# Very-long-chain enoyl-CoA reductase (Sc2), Drosophila melanogaster [Q9VZL3]

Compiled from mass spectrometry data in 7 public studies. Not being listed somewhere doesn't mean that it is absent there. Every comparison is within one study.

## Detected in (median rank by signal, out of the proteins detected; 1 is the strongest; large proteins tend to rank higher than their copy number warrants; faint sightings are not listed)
whole body	no. 490 of 3100 (3 studies, 370 to 780)
prepupa	no. 730 of 6900 (1 study)
larva	no. 790 of 5000 (1 study)
female reproductive tract	no. 580 of 1700 (1 study)
male accessory gland	no. 650 of 1500 (1 study)
flight muscle	no. 1000 of 2200 (1 study)

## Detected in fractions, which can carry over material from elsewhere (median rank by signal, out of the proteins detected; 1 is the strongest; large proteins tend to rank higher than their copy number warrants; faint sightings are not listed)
L2-4 cells, membranes	no. 510 of 3900 (1 study)
L2-4 cells, final pellet	no. 600 of 3300 (1 study)
L2-4 cells, soluble nuclear extract	no. 830 of 3800 (1 study)